**Mouse bronchoalveolar lavage fluid proteome 48 h after intratracheal LPS versus unchallenged, wild-type mice (1 to 122 of 244)**

Wild-type mice received bacterial lipopolysaccharide (LPS) into the trachea, and their airways were washed 48 hours later. Unchallenged littermates were washed the same way. Intratracheal LPS triggers acute lung injury, with neutrophils and plasma proteins flooding the airspaces. The lavage proteins were compared by isobaric-tag mass spectrometry.

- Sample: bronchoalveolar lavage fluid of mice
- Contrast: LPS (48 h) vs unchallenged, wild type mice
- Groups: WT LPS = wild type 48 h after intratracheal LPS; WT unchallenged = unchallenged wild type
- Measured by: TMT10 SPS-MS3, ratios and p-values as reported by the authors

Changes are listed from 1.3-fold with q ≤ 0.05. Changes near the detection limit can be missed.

Of 675 proteins compared, 136 were higher and 108 lower in “WT LPS” than in “WT unchallenged”.

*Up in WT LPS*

| gene | protein name | factor | q |
| --- | --- | --- | --- |
| Saa3 | Serum amyloid A-3 protein | 20× | 4e-06 |
| Camp | Cathelicidin antimicrobial peptide | 17× | 2e-08 |
| Il1rn | Interleukin-1 receptor antagonist protein | 15× | 7e-07 |
| Hist2h2aa1 | Histone H2A type 2-A | 14× | 6e-07 |
| S100a9 | Protein S100-A9 | 14× | 2e-08 |
| S100a8 | Protein S100-A8 | 14× | 6e-07 |
| Ngp | Neutrophilic granule protein | 12× | 2e-08 |
| H4c1 | Histone H4 | 12× | 6e-07 |
| H2bc7 | Histone H2B type 1-F/J/L | 12× | 6e-07 |
| H1-4 | Histone H1.4 | 11× | 2e-05 |
| H3c2 | Histone H3.2 | 11× | 0.0005 |
| Ncf1 | Neutrophil cytosol factor 1 | 9.7× | 6e-07 |
| Retnlg | Resistin-like gamma | 9.6× | 7e-05 |
| Olfm4 | Olfactomedin-4 | 9.3× | 7e-08 |
| H3c1 | Histone H3.1 | 9.1× | 2e-07 |
| Cd177 | CD177 antigen | 8.6× | 2e-06 |
| Hmgn2 | Non-histone chromosomal protein HMG-17 | 8.5× | 3e-06 |
| Lcn2 | Neutrophil gelatinase-associated lipocalin | 8.5× | 2e-07 |
| H2bc12 | Histone H2B type 1-K | 8.2× | 0.0002 |
| Cd14 | Monocyte differentiation antigen CD14 | 8.1× | 1e-07 |
| Mpo | Myeloperoxidase | 8.1× | 2e-08 |
| Mmp8 | Neutrophil collagenase | 7.6× | 4e-06 |
| Ncf4 | Neutrophil cytosol factor 4 | 7.5× | 0.01 |
| H1-3 | Histone H1.3 | 6.9× | 5e-06 |
| Arhgdib | Rho GDP-dissociation inhibitor 2 | 6.9× | 2e-08 |
| H2ax | Histone H2AX | 6.9× | 1e-06 |
| Marcksl1 | MARCKS-related protein | 6.6× | 0.05 |
| Pla2g7 | Platelet-activating factor acetylhydrolase | 6.1× | 2e-08 |
| Skap2 | Src kinase-associated phosphoprotein 2 | 6× | 0.003 |
| H1-2 | Histone H1.2 | 5.8× | 3e-05 |
| Serpina3n | Serine protease inhibitor A3N | 5.7× | 2e-05 |
| H2az1 | Histone H2A.Z | 5.5× | 6e-06 |
| Saa2 | Serum amyloid A-2 protein | 5.5× | 0.0003 |
| Apcs | Serum amyloid P-component | 5.5× | 0.03 |
| Pglyrp1 | Peptidoglycan recognition protein 1 | 5.5× | 0.0001 |
| Orm2 | Alpha-1-acid glycoprotein 2 | 5.4× | 0.005 |
| Rhog | Rho-related GTP-binding protein RhoG | 5.4× | 5e-06 |
| Serpinb1a | Leukocyte elastase inhibitor A | 5.3× | 2e-08 |
| Il16 | Pro-interleukin-16 | 5.1× | 0.02 |
| Ncf2 | Neutrophil cytosol factor 2 | 5× | 0.001 |
| Lmnb1 | Lamin-B1 | 5× | 0.0007 |
| Hmgb2 | High mobility group protein B2 | 4.9× | 9e-07 |
| Pnkp | Bifunctional polynucleotide phosphatase/kinase | 4.8× | 0.005 |
| Slpi | Antileukoproteinase | 4.8× | 2e-07 |
| Ltf | Lactotransferrin | 4.6× | 5e-09 |
| Thbs1 | Thrombospondin-1 | 4.6× | 2e-07 |
| H1-5 | Histone H1.5 | 4.6× | 4e-06 |
| Il18bp | Interleukin-18-binding protein | 4.5× | 0.01 |
| Arpc3 | Actin-related protein 2/3 complex subunit 3 | 4.5× | 0.0001 |
| Flna | Filamin-A | 4.3× | 6e-07 |
| Retnla | Resistin-like alpha | 4.3× | 0.005 |
| Sell | L-selectin | 4.2× | 2e-06 |
| Cxcl10 | C-X-C motif chemokine 10 | 4.1× | 0.0008 |
| Rac2 | Ras-related C3 botulinum toxin substrate 2 | 4× | 0.02 |
| Fgg | Fibrinogen gamma chain | 3.8× | 2e-05 |
| Adgre5 | Adhesion G protein-coupled receptor E5 | 3.8× | 0.0008 |
| Itih4 | Inter alpha-trypsin inhibitor, heavy chain 4 | 3.7× | 0.0002 |
| Itgam | Integrin alpha-M | 3.7× | 0.003 |
| H1-1 | Histone H1.1 | 3.6× | 0.0002 |
| Lta4h | Leukotriene A-4 hydrolase | 3.6× | 1e-05 |
| Actr2 | Actin-related protein 2 | 3.6× | 4e-05 |

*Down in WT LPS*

| gene | protein | factor | q |
| --- | --- | --- | --- |
| Fabp1 | Fatty acid-binding protein, liver | 45× | 1e-06 |
| Aldh1a7 | Aldehyde dehydrogenase, cytosolic 1 | 13× | 0.0001 |
| Cbr2 | Carbonyl reductase [NADPH] 2 | 11× | 7e-05 |
| Scgb1a1 | Uteroglobin | 10× | 2e-05 |
| Sftpb | Pulmonary surfactant-associated protein B | 8.8× | 1e-07 |
| Aox3 | Aldehyde oxidase 3 | 8.7× | 0.02 |
| Ces1d | Carboxylesterase 1D | 8.6× | 4e-05 |
| Abhd14b | Putative protein-lysine deacylase ABHD14B | 8.4× | 0.0007 |
| Wfdc2 | WAP four-disulfide core domain protein 2 | 8.2× | 5e-07 |
| Ptms | Parathymosin | 8.1× | 5e-06 |
| Aldh3a1 | Aldehyde dehydrogenase, dimeric NADP-preferring | 8.1× | 8e-05 |
| Sult1d1 | Sulfotransferase 1 family member D1 | 7.4× | 6e-05 |
| Alcam | CD166 antigen | 7.1× | 1e-06 |
| Nbl1 | Neuroblastoma suppressor of tumorigenicity 1 | 6.9× | 0.0008 |
| Aldh1a1 | Aldehyde dehydrogenase 1A1 | 6.8× | 0.0001 |
| Adh7 | All-trans-retinol dehydrogenase [NAD(+)] ADH7 | 6.7× | 0.0002 |
| Bpifb1 | BPI fold-containing family B member 1 | 6.6× | 3e-05 |
| Nrp1 | Neuropilin-1 | 6.3× | 5e-05 |
| Lyz1 | Lysozyme C-1 | 5.7× | 0.005 |
| Mapre1 | Microtubule-associated protein RP/EB family member 1 | 5.6× | 0.03 |
| Tppp3 | Tubulin polymerization-promoting protein family member 3 | 5.5× | 0.001 |
| Gsta4 | Glutathione S-transferase A4 | 5.4× | 0.0001 |
| Scgb1c1 | Secretoglobin family 1C member 1 | 5.3× | 0.007 |
| Prdx6 | Peroxiredoxin-6 | 5.2× | 1e-05 |
| Selenbp1 | Methanethiol oxidase | 5.1× | 9e-06 |
| Ldhb | L-lactate dehydrogenase B chain | 5× | 0.004 |
| Sod1 | Superoxide dismutase [Cu-Zn] | 4.9× | 6e-07 |
| Clic5 | Chloride intracellular channel protein 5 | 4.8× | 1e-06 |
| Anxa4 | Annexin A4 | 4.8× | 0.004 |
| Npc2 | NPC intracellular cholesterol transporter 2 | 4.8× | 8e-05 |
| Chad | Chondroadherin | 4.7× | 0.0002 |
| Chia | Acidic mammalian chitinase | 4.5× | 0.02 |
| Gstm2 | Glutathione S-transferase Mu 2 | 4.5× | 0.0001 |
| Plxdc2 | Plexin domain-containing protein 2 | 4.4× | 0.0009 |
| Prdx1 | Peroxiredoxin-1 | 4.4× | 0.001 |
| Cbr1 | Carbonyl reductase [NADPH] 1 | 4.3× | 2e-05 |
| Hspb1 | Heat shock protein beta-1 | 4.3× | 0.001 |
| Pvalb | Parvalbumin alpha | 4.3× | 0.006 |
| Ppic | Peptidyl-prolyl cis-trans isomerase C | 4.2× | 0.0009 |
| Gsta3 | Glutathione S-transferase A3 | 4.2× | 0.001 |
| Cdh1 | Cadherin-1 | 4.1× | 3e-06 |
| Ptprm | Receptor-type tyrosine-protein phosphatase mu | 4× | 4e-06 |
| Gsto1 | Glutathione S-transferase omega-1 | 4× | 0.0009 |
| Gstm1 | Glutathione S-transferase Mu 1 | 4× | 0.009 |
| Sptan1 | Spectrin alpha chain, non-erythrocytic 1 | 3.9× | 0.008 |
| Sfn | 14-3-3 protein sigma | 3.9× | 0.03 |
| Gm2a | Ganglioside GM2 activator | 3.8× | 0.0005 |
| Acot2 | Acyl-coenzyme A thioesterase 2, mitochondrial | 3.8× | 0.01 |
| Akr1a1 | Aldo-keto reductase family 1 member A1 | 3.7× | 0.0003 |
| Tpm1 | Tropomyosin alpha-1 chain | 3.6× | 0.0001 |
| Atp5f1b | ATP synthase F(1) complex catalytic subunit beta, mitochondrial | 3.6× | 0.003 |
| Enpep | Glutamyl aminopeptidase | 3.4× | 0.03 |
| Anxa5 | Annexin A5 | 3.4× | 3e-05 |
| C5 | Complement C5 | 3.4× | 8e-05 |
| Apom | Apolipoprotein M | 3.4× | 0.04 |
| Ftl1 | Ferritin light chain 1 | 3.3× | 0.02 |
| Igfbp6 | Insulin-like growth factor-binding protein 6 | 3.3× | 0.0006 |
| Dbi | Acyl-CoA-binding protein | 3.3× | 0.0003 |
| Calu | Calumenin | 3.2× | 0.0009 |
| Pls3 | Plastin-3 | 3.2× | 9e-05 |
| Pebp1 | Phosphatidylethanolamine-binding protein 1 | 3.2× | 0.003 |

The increases are dominated by neutrophil proteins (S100a8, S100a9, Camp, Ngp, Mpo, Mmp8, Lcn2, Cd177), core and linker histones consistent with neutrophil extracellular traps or cell death, and inflammatory mediators such as Saa3 and Il1rn. The decreases centre on airway epithelial and club-cell products (Scgb1a1, Scgb1c1, Bpifb1, Wfdc2, Sftpb) and detoxifying enzymes such as aldehyde dehydrogenases and Cbr2. Because lavage composition shifts heavily with cell and plasma influx, lower relative levels of epithelial proteins may reflect dilution as much as reduced secretion.